== Protein abundance in untreated human U2OS T-REx osteosarcoma cells [1-424 of 4665] ==

Whole-cell proteome of human U2OS osteosarcoma cells carrying the T-REx system, which expresses the Tet repressor so that transgenes can be switched on with doxycycline. These parental cells carry no inducible transgene and were grown in standard serum-containing medium without doxycycline. They serve as the baseline for cell lines that overexpress members of the FAM134 family of ER-phagy receptors.

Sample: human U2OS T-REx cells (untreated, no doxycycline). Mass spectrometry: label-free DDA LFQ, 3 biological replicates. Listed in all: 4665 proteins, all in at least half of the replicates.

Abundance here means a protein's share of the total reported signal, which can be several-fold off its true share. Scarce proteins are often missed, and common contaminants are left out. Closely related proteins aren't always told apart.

rank	gene name	name	share (%)
1	ACTG1	Actin, cytoplasmic 2	2.4
2	GAPDH	Glyceraldehyde-3-phosphate dehydrogenase	2.1
3	HSP90AB1	Heat shock protein HSP 90-beta	1.8
4	ANXA2/ANXA2P2	Annexin A2	1.3
5	PKM	Pyruvate kinase PKM	1.3
6	TUBA1C	Tubulin alpha-1C chain	1.3
7	HSPA8	Heat shock cognate 71 kDa protein	1.2
8	EEF2	Elongation factor 2	1.2
9	TUBB4B	Tubulin beta-4B chain	1.2
10	EEF1A1/EEF1A1P5	Elongation factor 1-alpha 1	1.2
11	ENO1	Alpha-enolase	1.2
12	MYH9	Myosin-9	1.1
13	FLNA	Filamin-A	1
14	AHNAK	Neuroblast differentiation-associated protein AHNAK	0.93
15	LDHA	L-lactate dehydrogenase A chain	0.89
16	LDHB	L-lactate dehydrogenase B chain	0.86
17	PLEC	Plectin	0.82
18	HSP90AA1	Heat shock protein HSP 90-alpha	0.78
19	HSPD1	60 kDa heat shock protein, mitochondrial	0.74
20	TPI1	Triosephosphate isomerase	0.69
21	PPIA	Peptidyl-prolyl cis-trans isomerase A	0.66
22	FASN	Fatty acid synthase	0.66
23	PRDX1	Peroxiredoxin-1	0.65
24	CFL1	Cofilin-1	0.62
25	YWHAZ	14-3-3 protein zeta/delta	0.6
26	NME2	Nucleoside diphosphate kinase B	0.55
27	EZR	Ezrin	0.48
28	ALDOA	Fructose-bisphosphate aldolase A	0.46
29	STIP1	Stress-induced-phosphoprotein 1	0.46
30	PGK1	Phosphoglycerate kinase 1	0.46
31	CCT8	T-complex protein 1 subunit theta	0.44
32	VCP	Transitional endoplasmic reticulum ATPase	0.44
33	TAGLN2	Transgelin-2	0.44
34	HSPB1	Heat shock protein beta-1	0.41
35	RAN	GTP-binding nuclear protein Ran	0.4
36	SFN	14-3-3 protein sigma	0.39
37	EEF1G	Elongation factor 1-gamma	0.37
38	ANXA1	Annexin A1	0.37
39	CCT5	T-complex protein 1 subunit epsilon	0.36
40	ATP5F1B	ATP synthase F(1) complex subunit beta, mitochondrial	0.36
41	PGAM1	Phosphoglycerate mutase 1	0.35
42	TLN1	Talin-1	0.35
43	HSPA4	Heat shock 70 kDa protein 4	0.35
44	CCT2	T-complex protein 1 subunit beta	0.35
45	HSPA9	Stress-70 protein, mitochondrial	0.33
46	MTHFD1	C-1-tetrahydrofolate synthase, cytoplasmic	0.33
47	CLTC	Clathrin heavy chain 1	0.33
48	ANXA5	Annexin A5	0.33
49	PFN1	Profilin-1	0.32
50	FKBP4	Peptidyl-prolyl cis-trans isomerase FKBP4	0.32
51	TPM3	Tropomyosin alpha-3 chain	0.31
52	EIF4A1	Eukaryotic initiation factor 4A-I	0.3
53	CCT3	T-complex protein 1 subunit gamma	0.3
54	IMPDH2	Inosine-5'-monophosphate dehydrogenase 2	0.29
55	PDIA3	Protein disulfide-isomerase A3	0.29
56	KRT8	Keratin, type II cytoskeletal 8	0.28
57	UBA1	Ubiquitin-like modifier-activating enzyme 1	0.28
58	TKT	Transketolase	0.28
59	CCT7	T-complex protein 1 subunit eta	0.28
60	PAICS	Bifunctional phosphoribosylaminoimidazole carboxylase/phosphoribosylaminoimidazole succinocarboxamide synthetase	0.28
61	CCT6A	T-complex protein 1 subunit zeta	0.27
62	ATP5F1A	ATP synthase F(1) complex subunit alpha, mitochondrial	0.27
63	CCT4	T-complex protein 1 subunit delta	0.27
64	TCP1	T-complex protein 1 subunit alpha	0.27
65	P4HB	Protein disulfide-isomerase	0.26
66	HSP90B1	Endoplasmin	0.26
67	ACTC1/ACTA1/ACTG2/…	Actin, alpha cardiac muscle 1	0.26
68	HSPE1	10 kDa heat shock protein, mitochondrial	0.25
69	HSPA1B/HSPA1A	Heat shock 70 kDa protein 1B	0.24
70	EEF1D	Elongation factor 1-delta	0.23
71	HSPA5	Endoplasmic reticulum chaperone BiP	0.23
72	GDI2	Rab GDP dissociation inhibitor beta	0.23
73	KPNB1	Importin subunit beta-1	0.23
74	MSN	Moesin	0.23
75	YWHAE	14-3-3 protein epsilon	0.22
76	RPS27A	Ubiquitin-ribosomal protein eS31 fusion protein	0.22
77	CAP1	Adenylyl cyclase-associated protein 1	0.22
78	MDH2	Malate dehydrogenase, mitochondrial	0.22
79	LGALS1	Galectin-1	0.22
80	KRT18	Keratin, type I cytoskeletal 18	0.21
81	VCL	Vinculin	0.21
82	DYNC1H1	Cytoplasmic dynein 1 heavy chain 1	0.21
83	TUBB6	Tubulin beta-6 chain	0.21
84	SLC25A5	ADP/ATP translocase 2	0.21
85	CLIC1	Chloride intracellular channel protein 1	0.2
86	AHCY	Adenosylhomocysteinase	0.2
87	HSPH1	Heat shock protein 105 kDa	0.19
88	ACTN1	Alpha-actinin-1	0.19
89	YWHAB	14-3-3 protein beta/alpha	0.19
90	FSCN1	Fascin	0.18
91	YWHAQ	14-3-3 protein theta	0.18
92	MAGEA4	Melanoma-associated antigen 4	0.18
93	FLNB	Filamin-B	0.18
94	TUBB	Tubulin beta chain	0.18
95	NAP1L1	Nucleosome assembly protein 1-like 1	0.18
96	LRPPRC	Leucine-rich PPR motif-containing protein, mitochondrial	0.18
97	XRCC5	X-ray repair cross-complementing protein 5	0.18
98	GSTP1	Glutathione S-transferase P	0.17
99	PRKDC	DNA-dependent protein kinase catalytic subunit	0.17
100	HMGB1/HMGB1P1	High mobility group protein B1	0.17
101	NCL	Nucleolin	0.16
102	TARS1	Threonine--tRNA ligase 1, cytoplasmic	0.16
103	PSMD2	26S proteasome non-ATPase regulatory subunit 2	0.16
104	PCBP1	Poly(rC)-binding protein 1	0.16
105	MT2A	Metallothionein-2	0.16
106	CALR	Calreticulin	0.15
107	RPS4X	Small ribosomal subunit protein eS4, X isoform	0.15
108	PHB2	Prohibitin-2	0.15
109	EIF5A/EIF5AL1/EIF5A2	Eukaryotic translation initiation factor 5A-1	0.15
110	EPRS1	Bifunctional glutamate/proline--tRNA ligase	0.15
111	GANAB	Neutral alpha-glucosidase AB	0.15
112	SET	Protein SET	0.15
113	CSE1L	Exportin-2	0.15
114	TUBA1B	Tubulin alpha-1B chain	0.15
115	HMGCS1	Hydroxymethylglutaryl-CoA synthase, cytoplasmic	0.15
116	GPI	Glucose-6-phosphate isomerase	0.15
117	PDIA6	Protein disulfide-isomerase A6	0.14
118	EEF1A2	Elongation factor 1-alpha 2	0.14
119	SOD1	Superoxide dismutase [Cu-Zn]	0.14
120	XRCC6	X-ray repair cross-complementing protein 6	0.14
121	HNRNPK	Heterogeneous nuclear ribonucleoprotein K	0.14
122	NASP	Nuclear autoantigenic sperm protein	0.14
123	NPM1	Nucleophosmin	0.14
124	GART	Trifunctional purine biosynthetic protein adenosine-3	0.13
125	ACLY	ATP-citrate synthase	0.13
126	GARS1	Glycine--tRNA ligase	0.13
127	RPS3	Small ribosomal subunit protein uS3	0.13
128	FABP5	Fatty acid-binding protein 5	0.13
129	EIF2S1	Eukaryotic translation initiation factor 2 subunit 1	0.13
130	STMN1	Stathmin	0.13
131	CAD	Multifunctional protein CAD	0.13
132	HNRNPU	Heterogeneous nuclear ribonucleoprotein U	0.13
133	USP5	Ubiquitin carboxyl-terminal hydrolase 5	0.13
134	RPL10	Large ribosomal subunit protein uL16	0.13
135	TRIM28	Transcription intermediary factor 1-beta	0.13
136	GOT2	Aspartate aminotransferase, mitochondrial	0.13
137	PRDX6	Peroxiredoxin-6	0.13
138	G6PD	Glucose-6-phosphate 1-dehydrogenase	0.13
139	PGD	6-phosphogluconate dehydrogenase, decarboxylating	0.12
140	HNRNPM	Heterogeneous nuclear ribonucleoprotein M	0.12
141	PHB1	Prohibitin 1	0.12
142	PABPC1/PABPC3	Polyadenylate-binding protein 1	0.12
143	ANXA6	Annexin A6	0.12
144	RPL3	Large ribosomal subunit protein uL3	0.12
145	KPNA2	Importin subunit alpha-1	0.12
146	RPL4	Large ribosomal subunit protein uL4	0.12
147	PPA1	Inorganic pyrophosphatase	0.12
148	KARS1	Lysine--tRNA ligase	0.12
149	RPL5	Large ribosomal subunit protein uL18	0.12
150	RPS3A	Small ribosomal subunit protein eS1	0.12
151	TYMS	Thymidylate synthase	0.12
152	PPP2R1A	Serine/threonine-protein phosphatase 2A 65 kDa regulatory subunit A alpha isoform	0.12
153	TUFM	Elongation factor Tu, mitochondrial	0.11
154	SHMT2	Serine hydroxymethyltransferase, mitochondrial	0.11
155	CS	Citrate synthase, mitochondrial	0.11
156	ARHGDIA	Rho GDP-dissociation inhibitor 1	0.11
157	EIF3A	Eukaryotic translation initiation factor 3 subunit A	0.11
158	HADHA	Trifunctional enzyme subunit alpha, mitochondrial	0.11
159	AARS1	Alanine--tRNA ligase, cytoplasmic	0.11
160	MDH1	Malate dehydrogenase, cytoplasmic	0.11
161	DHRS2	Dehydrogenase/reductase SDR family member 2, mitochondrial	0.11
162	IQGAP1	Ras GTPase-activating-like protein IQGAP1	0.11
163	QARS1	Glutamine--tRNA ligase	0.11
164	TPT1	Translationally-controlled tumor protein	0.11
165	PPIB	Peptidyl-prolyl cis-trans isomerase B	0.11
166	LASP1	LIM and SH3 domain protein 1	0.11
167	RPS2	Small ribosomal subunit protein uS5	0.1
168	PA2G4	Proliferation-associated protein 2G4	0.1
169	S100A10	Protein S100-A10	0.1
170	ATIC	Bifunctional purine biosynthesis protein ATIC	0.1
171	TFRC	Transferrin receptor protein 1	0.1
172	GCN1	Stalled ribosome sensor GCN1	0.1
173	RPS9	Small ribosomal subunit protein uS4	0.1
174	MYL6	Myosin light polypeptide 6	0.1
175	DARS1	Aspartate--tRNA ligase, cytoplasmic	0.1
176	MAP4	Microtubule-associated protein 4	0.1
177	YWHAG	14-3-3 protein gamma	0.1
178	TUBB2B	Tubulin beta-2B chain	0.1
179	EIF3B	Eukaryotic translation initiation factor 3 subunit B	0.1
180	CLIC4	Chloride intracellular channel protein 4	0.099
181	TMSB10	Thymosin beta-10	0.099
182	CNDP2	Cytosolic non-specific dipeptidase	0.099
183	CACYBP	Calcyclin-binding protein	0.098
184	RPS8	Small ribosomal subunit protein eS8	0.095
185	EEF1B2	Elongation factor 1-beta	0.095
186	DDB1	DNA damage-binding protein 1	0.094
187	PCNA	Proliferating cell nuclear antigen	0.094
188	PSMA1	Proteasome subunit alpha type-1	0.094
189	CTPS1	CTP synthase 1	0.094
190	RECQL	ATP-dependent DNA helicase Q1	0.094
191	S100A11	Protein S100-A11	0.093
192	PSMC3	26S proteasome regulatory subunit 6A	0.093
193	RPSA	Small ribosomal subunit protein uS2	0.093
194	RPS18	Small ribosomal subunit protein uS13	0.093
195	RPL8	Large ribosomal subunit protein uL2	0.092
196	RPL7	Large ribosomal subunit protein uL30	0.092
197	PSME2	Proteasome activator complex subunit 2	0.092
198	IPO5	Importin-5	0.091
199	DNM1L	Dynamin-1-like protein	0.091
200	RPL6	Large ribosomal subunit protein eL6	0.09
201	RANGAP1	Ran GTPase-activating protein 1	0.09
202	RPL7A	Large ribosomal subunit protein eL8	0.09
203	YARS1	Tyrosine--tRNA ligase, cytoplasmic	0.089
204	ATP1A1	Sodium/potassium-transporting ATPase subunit alpha-1	0.089
205	COPA	Coatomer subunit alpha	0.089
206	GOT1	Aspartate aminotransferase, cytoplasmic	0.088
207	FUBP1	Far upstream element-binding protein 1	0.088
208	TPM1	Tropomyosin alpha-1 chain	0.087
209	RAB1A	Ras-related protein Rab-1A	0.087
210	RPL18	Large ribosomal subunit protein eL18	0.087
211	PSMC6	26S proteasome regulatory subunit 10B	0.087
212	RHOC	Rho-related GTP-binding protein RhoC	0.086
213	PHGDH	D-3-phosphoglycerate dehydrogenase	0.085
214	RPS11	Small ribosomal subunit protein uS17	0.085
215	MIF	Macrophage migration inhibitory factor	0.085
216	RACK1	Small ribosomal subunit protein RACK1	0.084
217	PDCD6IP	Programmed cell death 6-interacting protein	0.084
218	PSMA7	Proteasome subunit alpha type-7	0.083
219	NUDC	Nuclear migration protein nudC	0.083
220	RPLP0	Large ribosomal subunit protein uL10	0.083
221	RPS5	Small ribosomal subunit protein uS7	0.082
222	PTGES3	Prostaglandin E synthase 3	0.082
223	RPL10A	Large ribosomal subunit protein uL1	0.082
224	RPS7	Small ribosomal subunit protein eS7	0.081
225	RPL11	Large ribosomal subunit protein uL5	0.081
226	CHORDC1	Cysteine and histidine-rich domain-containing protein 1	0.081
227	PSMC4	26S proteasome regulatory subunit 6B	0.079
228	RPS6	Small ribosomal subunit protein eS6	0.078
229	HADHB	Trifunctional enzyme subunit beta, mitochondrial	0.078
230	RPN1	Dolichyl-diphosphooligosaccharide--protein glycosyltransferase subunit 1	0.078
231	STRAP	Serine-threonine kinase receptor-associated protein	0.077
232	RPS12	Small ribosomal subunit protein eS12	0.077
233	RPL19	Large ribosomal subunit protein eL19	0.077
234	RPS16	Small ribosomal subunit protein uS9	0.076
235	PARK7	Parkinson disease protein 7	0.076
236	PEBP1	Phosphatidylethanolamine-binding protein 1	0.076
237	GSTO1	Glutathione S-transferase omega-1	0.076
238	RARS1	Arginine--tRNA ligase, cytoplasmic	0.075
239	ANP32A	Acidic leucine-rich nuclear phosphoprotein 32 family member A	0.075
240	TGM2	Protein-glutamine gamma-glutamyltransferase 2	0.075
241	FH	Fumarate hydratase, mitochondrial	0.075
242	DNAJA1	DnaJ homolog subfamily A member 1	0.074
243	PRDX5	Peroxiredoxin-5, mitochondrial	0.074
244	SERPINH1	Serpin H1	0.074
245	IARS1	Isoleucine--tRNA ligase, cytoplasmic	0.074
246	SLC3A2	Amino acid transporter heavy chain SLC3A2	0.073
247	IL18	Interleukin-18	0.073
248	RPL17	Large ribosomal subunit protein uL22	0.073
249	IPO7	Importin-7	0.072
250	DDX39B	Spliceosome RNA helicase DDX39B	0.072
251	RPL13A	Large ribosomal subunit protein uL13	0.072
252	DPYSL2	Dihydropyrimidinase-related protein 2	0.071
253	VARS1	Valine--tRNA ligase	0.071
254	RPL18A	Large ribosomal subunit protein eL20	0.071
255	PSMD1	26S proteasome non-ATPase regulatory subunit 1	0.071
256	ST13	Hsc70-interacting protein	0.07
257	PTBP1	Polypyrimidine tract-binding protein 1	0.07
258	PSMC2	26S proteasome regulatory subunit 7	0.07
259	EIF4G1	Eukaryotic translation initiation factor 4 gamma 1	0.069
260	CNN3	Calponin-3	0.069
261	RPS13	Small ribosomal subunit protein uS15	0.069
262	PSMD11	26S proteasome non-ATPase regulatory subunit 11	0.069
263	SUB1	Activated RNA polymerase II transcriptional coactivator p15	0.069
264	NPEPPS	Puromycin-sensitive aminopeptidase	0.069
265	PFAS	Phosphoribosylformylglycinamidine synthase	0.069
266	RPS14	Small ribosomal subunit protein uS11	0.068
267	TXNRD1	Thioredoxin reductase 1, cytoplasmic	0.068
268	CALM2	Calmodulin	0.068
269	RANBP1	Ran-specific GTPase-activating protein	0.068
270	HNRNPD	Heterogeneous nuclear ribonucleoprotein D0	0.068
271	TXN	Thioredoxin	0.068
272	GMPS	GMP synthase [glutamine-hydrolyzing]	0.068
273	CANX	Calnexin	0.067
274	WDR1	WD repeat-containing protein 1	0.067
275	PLIN3	Perilipin-3	0.067
276	RPL15	Large ribosomal subunit protein eL15	0.067
277	RPL13	Large ribosomal subunit protein eL13	0.066
278	TPM2	Tropomyosin beta chain	0.066
279	RPL32	Large ribosomal subunit protein eL32	0.065
280	ITGB1	Integrin beta-1	0.065
281	TUBB8	Tubulin beta-8 chain	0.065
282	AHSA1	Activator of 90 kDa heat shock protein ATPase homolog 1	0.065
283	PEA15	Astrocytic phosphoprotein PEA-15	0.065
284	RPS19	Small ribosomal subunit protein eS19	0.064
285	NONO	Non-POU domain-containing octamer-binding protein	0.064
286	MCM4	DNA replication licensing factor MCM4	0.064
287	VIM	Vimentin	0.064
288	PRKCSH	Glucosidase 2 subunit beta	0.063
289	RPL26	Large ribosomal subunit protein uL24	0.063
290	ACTR1A	Alpha-centractin	0.063
291	SEPTIN9	Septin-9	0.063
292	BZW1	eIF5-mimic protein 2	0.062
293	PDXK	Pyridoxal kinase	0.062
294	PSMA5	Proteasome subunit alpha type-5	0.061
295	SSB	Lupus La protein	0.061
296	PSMA6	Proteasome subunit alpha type-6	0.061
297	PSMC5	26S proteasome regulatory subunit 8	0.061
298	HMGB2	High mobility group protein B2	0.06
299	PRDX2	Peroxiredoxin-2	0.06
300	UBE2V1	Ubiquitin-conjugating enzyme E2 variant 1	0.059
301	RBBP4	Histone-binding protein RBBP4	0.059
302	PSMA2	Proteasome subunit alpha type-2	0.059
303	PSMC1	26S proteasome regulatory subunit 4	0.059
304	RPS20	Small ribosomal subunit protein uS10	0.059
305	TUBB3	Tubulin beta-3 chain	0.059
306	SMC4	Structural maintenance of chromosomes protein 4	0.058
307	PSME1	Proteasome activator complex subunit 1	0.058
308	DDX1	ATP-dependent RNA helicase DDX1	0.058
309	TNPO1	Transportin-1	0.058
310	MCM7	DNA replication licensing factor MCM7	0.058
311	RPS17	Small ribosomal subunit protein eS17	0.058
312	XPO1	Exportin-1	0.058
313	DDX5	Probable ATP-dependent RNA helicase DDX5	0.057
314	GLS	Glutaminase kidney isoform, mitochondrial	0.057
315	OLA1	Obg-like ATPase 1	0.057
316	PSMB5	Proteasome subunit beta type-5	0.057
317	MAPRE1	Microtubule-associated protein RP/EB family member 1	0.057
318	SEPTIN7	Septin-7	0.057
319	LTA4H	Leukotriene A-4 hydrolase	0.056
320	PSMD12	26S proteasome non-ATPase regulatory subunit 12	0.056
321	RPL23A	Large ribosomal subunit protein uL23	0.056
322	KIF5B	Kinesin-1 heavy chain	0.055
323	ANP32B	Acidic leucine-rich nuclear phosphoprotein 32 family member B	0.055
324	RPL28	Large ribosomal subunit protein eL28	0.055
325	PSMD3	26S proteasome non-ATPase regulatory subunit 3	0.055
326	CAPNS1	Calpain small subunit 1	0.055
327	RAB11B	Ras-related protein Rab-11B	0.055
328	APEX1	DNA repair nuclease/redox regulator APEX1	0.055
329	RRM1	Ribonucleoside-diphosphate reductase large subunit	0.055
330	KTN1	Kinectin	0.055
331	RPL35A	Large ribosomal subunit protein eL33	0.055
332	PSMA4	Proteasome subunit alpha type-4	0.055
333	SFPQ	Splicing factor, proline- and glutamine-rich	0.054
334	MCM6	DNA replication licensing factor MCM6	0.054
335	UAP1	UDP-N-acetylhexosamine pyrophosphorylase	0.054
336	GFPT1	Glutamine--fructose-6-phosphate aminotransferase [isomerizing] 1	0.054
337	HNRNPF	Heterogeneous nuclear ribonucleoprotein F	0.054
338	LARS1	Leucine--tRNA ligase, cytoplasmic	0.054
339	MCM3	DNA replication licensing factor MCM3	0.054
340	FDXR	NADPH:adrenodoxin oxidoreductase, mitochondrial	0.054
341	COPG1	Coatomer subunit gamma-1	0.054
342	ERP29	Endoplasmic reticulum resident protein 29	0.054
343	RPL27A	Large ribosomal subunit protein uL15	0.054
344	RPL21	Large ribosomal subunit protein eL21	0.054
345	PSMD13	26S proteasome non-ATPase regulatory subunit 13	0.053
346	RPL27	Large ribosomal subunit protein eL27	0.053
347	SLC25A3	Solute carrier family 25 member 3	0.053
348	AKR1B1	Aldo-keto reductase family 1 member B1	0.053
349	MCM2	DNA replication licensing factor MCM2	0.053
350	LMNA	Prelamin-A/C	0.053
351	ALDH18A1	Delta-1-pyrroline-5-carboxylate synthase	0.053
352	PSMA3	Proteasome subunit alpha type-3	0.053
353	PCBP2	Poly(rC)-binding protein 2	0.053
354	EIF3M	Eukaryotic translation initiation factor 3 subunit M	0.053
355	RPLP1	Large ribosomal subunit protein P1	0.052
356	PSMB1	Proteasome subunit beta type-1	0.052
357	NCAPD2	Condensin complex subunit 1	0.052
358	RTCB	RNA-splicing ligase RtcB homolog	0.052
359	RPLP2	Large ribosomal subunit protein P2	0.052
360	SPTBN1	Spectrin beta chain, non-erythrocytic 1	0.051
361	TALDO1	Transaldolase	0.051
362	COTL1	Coactosin-like protein	0.051
363	HSPA6	Heat shock 70 kDa protein 6	0.051
364	RPL14	Large ribosomal subunit protein eL14	0.051
365	CTNNA1	Catenin alpha-1	0.05
366	PGRMC1	Membrane-associated progesterone receptor component 1	0.05
367	LRRC59	Leucine-rich repeat-containing protein 59	0.05
368	GSPT1	Eukaryotic peptide chain release factor GTP-binding subunit ERF3A	0.05
369	HINT1	Adenosine 5'-monophosphoramidase HINT1	0.05
370	RNH1	Ribonuclease inhibitor	0.05
371	PRDX3	Thioredoxin-dependent peroxide reductase, mitochondrial	0.05
372	HUWE1	E3 ubiquitin-protein ligase HUWE1	0.05
373	CAPZA1	F-actin-capping protein subunit alpha-1	0.05
374	CDK1	Cyclin-dependent kinase 1	0.05
375	FERMT2	Fermitin family homolog 2	0.05
376	H1-4/H1-3	Histone H1.4	0.049
377	RPS25	Small ribosomal subunit protein eS25	0.049
378	BCAP31	B-cell receptor-associated protein 31	0.049
379	ABCE1	ATP-binding cassette sub-family E member 1	0.049
380	SMC2	Structural maintenance of chromosomes protein 2	0.049
381	PTMA	Prothymosin alpha	0.049
382	PITPNB	Phosphatidylinositol transfer protein beta isoform	0.049
383	FEN1	Flap endonuclease 1	0.049
384	PPP1CA	Serine/threonine-protein phosphatase PP1-alpha catalytic subunit	0.048
385	DCTN1	Dynactin subunit 1	0.048
386	ESD	S-formylglutathione hydrolase	0.048
387	PRMT1	Protein arginine N-methyltransferase 1	0.048
388	MSH6	DNA mismatch repair protein Msh6	0.048
389	YWHAH	14-3-3 protein eta	0.047
390	RUVBL2	RuvB-like 2	0.047
391	UGP2	UTP--glucose-1-phosphate uridylyltransferase	0.047
392	PUF60	Poly(U)-binding-splicing factor PUF60	0.047
393	NARS1	Asparagine--tRNA ligase, cytoplasmic	0.047
394	SND1	Staphylococcal nuclease domain-containing protein 1	0.047
395	ATP5PO	ATP synthase peripheral stalk subunit OSCP, mitochondrial	0.046
396	EIF4H	Eukaryotic translation initiation factor 4H	0.046
397	MARS1	Methionine--tRNA ligase, cytoplasmic	0.046
398	COPB2	Coatomer subunit beta'	0.046
399	RPL9	Large ribosomal subunit protein uL6	0.046
400	CAPZB	F-actin-capping protein subunit beta	0.046
401	PSMB3	Proteasome subunit beta type-3	0.046
402	ACO2	Aconitate hydratase, mitochondrial	0.046
403	ADSL	Adenylosuccinate lyase	0.046
404	EIF3F	Eukaryotic translation initiation factor 3 subunit F	0.046
405	HNRNPA1/HNRNPA1L2	Heterogeneous nuclear ribonucleoprotein A1	0.045
406	HYOU1	Hypoxia up-regulated protein 1	0.045
407	EIF4G2	Eukaryotic translation initiation factor 4 gamma 2	0.045
408	SEPTIN2	Septin-2	0.045
409	EIF3I	Eukaryotic translation initiation factor 3 subunit I	0.045
410	LAP3	Cytosol aminopeptidase	0.045
411	TRAP1	Heat shock protein 75 kDa, mitochondrial	0.045
412	CAND1	Cullin-associated NEDD8-dissociated protein 1	0.045
413	IPO4	Importin-4	0.045
414	CNN2	Calponin-2	0.045
415	SF3B3	Splicing factor 3B subunit 3	0.045
416	PARP1	Poly [ADP-ribose] polymerase 1	0.045
417	MCM5	DNA replication licensing factor MCM5	0.045
418	PSMB2	Proteasome subunit beta type-2	0.045
419	PBK	Lymphokine-activated killer T-cell-originated protein kinase	0.044
420	AK2	Adenylate kinase 2, mitochondrial	0.044
421	DBI	Acyl-CoA-binding protein	0.044
422	DYNLL1	Dynein light chain 1, cytoplasmic	0.044
423	EIF4A3	Eukaryotic initiation factor 4A-III	0.044
424	ANLN	Anillin	0.044

Cytoskeletal proteins (actin, tubulins, filamin A, non-muscle myosin-9, plectin), glycolytic enzymes and chaperones such as HSP90 and HSC70 rank highest, as expected for a cultured adherent line.